NLGN1 (Neuroligin-1) in Homo sapiens

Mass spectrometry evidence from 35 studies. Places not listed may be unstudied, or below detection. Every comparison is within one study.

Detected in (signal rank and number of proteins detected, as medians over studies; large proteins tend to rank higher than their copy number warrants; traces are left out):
- cerebrospinal fluid; #550 of 1100 (10 studies, middle half 490 to 650)
- brain organoids (Homo sapiens with Oropouche virus); #2600 of 5200 (1 study)
- diffuse intrinsic pontine glioma cells; #2600 of 4100 (1 study)
- cerebral organoids; #3900 of 6800 (3 studies, 1600 to 4500)
- iPSC-derived cardiomyocytes; #5600 of 11000 (1 study)
- 1BR3-hTERT cells; #5000 of 7400 (1 study)
- SK-MEL-28 cells; #7100 of 11000 (1 study)

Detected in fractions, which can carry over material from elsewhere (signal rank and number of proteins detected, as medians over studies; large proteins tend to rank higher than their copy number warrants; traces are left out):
- HFFF-TERT fibroblasts, cell surface; #220 of 1900 (2 studies, 200 to 230)

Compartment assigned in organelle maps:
- plasma membrane; HEK293 cells, SGBS preadipocytes, iNeurons

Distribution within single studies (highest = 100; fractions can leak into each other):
- COG-LL-319h cells 100, Kasumi-2 cells 70, MHH-CALL-3 cells 59, COG-LL-402h cells 46, down to TANOUE cells 3

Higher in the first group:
- myelomeningocele vs healthy fetuses, in amniotic fluid supernatant from human fetal pregnancies: 6-fold (n=18)
- 14 days of differentiation (PBS) vs undifferentiated, in human neural stem cells differentiated in culture for 14 days vs human neural stem cells in culture: 4.4-fold (n=3)
- YRDC knockdown vs control knockdown, both in high threonine medium, in human GSC456 glioblastoma stem cells: 1.3-fold (n=4)
- Ngn2-induced neurons (18 days) vs hiPSCs, in human hiPSC-derived Ngn2-induced neurons vs human hiPSCs: 3.8-fold (n=2)
- day 2 vs day 0 of neuronal differentiation, in H9 human embryonic stem cells differentiating into induced neurons by NGN2 induction: 1.8-fold (n=2)
- day 4 vs day 0 of neuronal differentiation, in H9 human embryonic stem cells differentiating into induced neurons by NGN2 induction: 2.2-fold (n=2)
- day 6 vs day 0 of neuronal differentiation, in H9 human embryonic stem cells differentiating into induced neurons by NGN2 induction: 2.8-fold (n=2)
- day 8 vs day 0 of neuronal differentiation, in H9 human embryonic stem cells differentiating into induced neurons by NGN2 induction: 1.9-fold (n=2); this study has 2 more such comparisons
- day 7 of neuronal induction vs undifferentiated iPSCs, in human iPSC-derived cells carrying doxycycline-inducible NGN2, cultured feeder-free: 3-fold (n=3)
- day 14 of neuronal induction vs undifferentiated iPSCs, in human iPSC-derived cells carrying doxycycline-inducible NGN2, cultured feeder-free: 2.9-fold (n=3)
- DOT1L inhibitor plus EZH2 inhibitor vs DMSO, in human OCI-Ly18 diffuse large B cell lymphoma cells: 2.4-fold (n=4)
- differentiation for 10 days vs undifferentiated, wild type, in human SH-SY5Y neuroblastoma cells: quantified only in WT differentiated 10 (n=3)

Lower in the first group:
- subarachnoid hemorrhage vs control, in cerebrospinal fluid from human patients: 2-fold (n=4)
- vaccinia virus 8 h vs 18 h mock, in human HFFF-TERT fibroblasts: 1.7-fold (n=3)
- vaccinia virus 18 h vs 18 h mock, in human HFFF-TERT fibroblasts: 2.2-fold (n=3)
- vaccinia virus infection (18 h) vs mock, in human HFFF-TERT fibroblasts, cell-surface glycoprotein enrichment: 1.9-fold (n=2)
- TNFα and IL-1β stimulation (14 days) vs unstimulated, in small extracellular vesicles from the supernatant of human iPSC-derived astrocytes: 3-fold (n=5)
- H1N1 (MOI 5, 48 h) vs mock infection, in human iPSC-derived (KOLF2.1J) neurons differentiated for 21 days: 1.5-fold (n=3)
- HSV-1 (MOI 0.1, 5 days) vs mock infection, in human iPSC-derived (KOLF2.1J) neurons differentiated for 21 days: 2.1-fold (n=3)
- HSV-1 (MOI 1, 5 days) vs mock infection, in human iPSC-derived (KOLF2.1J) neurons differentiated for 21 days: 2.6-fold (n=3)